D3YYL7 Protein Gm10126 in Mus musculus

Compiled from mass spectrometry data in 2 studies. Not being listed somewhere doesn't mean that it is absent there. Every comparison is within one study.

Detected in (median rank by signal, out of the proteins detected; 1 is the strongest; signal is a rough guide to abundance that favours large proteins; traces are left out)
• MH22a cells — rank 1900 of 6300 (1 study)

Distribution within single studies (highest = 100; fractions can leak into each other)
• liver 100, kidney 54, brain 26

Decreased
• tirapazamine-resistant subline (kept in 5 µM tirapazamine) vs parental line — mouse MH22a hepatoma cells — 1.3× (n=3)

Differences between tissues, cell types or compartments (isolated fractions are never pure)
• kidney vs brain — Mus musculus — 2× higher (n=2)
• liver vs brain — Mus musculus — 3.8× higher (n=2)